**ubh-2 Ubiquitin carboxyl-terminal hydrolase in Caenorhabditis elegans**

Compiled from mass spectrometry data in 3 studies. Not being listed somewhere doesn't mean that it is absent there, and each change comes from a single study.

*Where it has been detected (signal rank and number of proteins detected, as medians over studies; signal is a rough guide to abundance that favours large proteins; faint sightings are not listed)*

whole animal | no. 2900 of 6000 (1 study)

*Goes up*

insoluble protein aggregates from Caenorhabditis elegans; day 6 vs day 0, wild type: 1.6× (n=3)
whole adult C. elegans worms; day 5 vs day 1 of adulthood, wild type: 2.5× (n=4)
whole adult C. elegans worms; daf-2(e1370) vs wild type, both at day 15 of adulthood: 3.2× (n=4)